== LOC_Os03g59020, CCT-theta in Oryza sativa ==

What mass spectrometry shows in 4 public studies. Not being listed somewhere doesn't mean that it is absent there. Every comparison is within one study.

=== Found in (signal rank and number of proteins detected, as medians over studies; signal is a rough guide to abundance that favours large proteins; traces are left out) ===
- shoot (Oryza sativa with Rhizoctonia solani)  no. 310 of 4300 (1 study)
- shoot  no. 320 of 4300 (1 study)
- anther  no. 260 of 1700 (1 study)
- leaf (Oryza sativa with Magnaporthe oryzae)  no. 410 of 2300 (1 study)
- leaf  no. 640 of 4500 (2 studies, 470 to 810)

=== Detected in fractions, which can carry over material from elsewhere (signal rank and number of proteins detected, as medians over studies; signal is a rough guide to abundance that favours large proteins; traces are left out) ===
- shoot, extracellular vesicles  no. 470 of 3900 (1 study)
- shoot, extracellular vesicles (Oryza sativa with Rhizoctonia solani)  no. 460 of 3300 (1 study)